# Iminodiacetic acid

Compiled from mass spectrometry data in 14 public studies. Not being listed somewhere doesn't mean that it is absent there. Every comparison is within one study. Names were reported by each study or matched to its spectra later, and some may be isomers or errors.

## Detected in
- blood plasma (Homo sapiens)	6 studies
- mother bulb (Corydalis yanhusuo)	1 study
- son bulb (Corydalis yanhusuo)	1 study
- feces (Homo sapiens)	1 study
- red blood cells (Homo sapiens)	1 study
- IMR-90 cells (Homo sapiens)	1 study
- pupa (Megachile rotundata)	1 study
- blood plasma (Mus musculus)	1 study
- blood plasma (Mus musculus with Plasmodium chabaudi)	1 study
- feces (Mus musculus)	1 study
- blood plasma (Rattus norvegicus)	1 study

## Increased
- maturity period vs expansion period — mother bulbs of field-grown Corydalis yanhusuo — 1.7× (n=3)
- melanized pupae vs red-eye pupae — whole pupae of the alfalfa leafcutting bee Megachile rotundata — 3× (n=20)